## MGAL_10B076912 (T-complex protein 1 subunit epsilon) in Mytilus galloprovincialis

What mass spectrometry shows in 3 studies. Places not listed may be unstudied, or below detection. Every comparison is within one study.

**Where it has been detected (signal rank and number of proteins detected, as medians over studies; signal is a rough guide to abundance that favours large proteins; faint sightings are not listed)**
oocytes | no. 93 of 2700 (1 study)
gill | no. 190 of 3600 (1 study)
hemocytes | no. 190 of 1100 (1 study)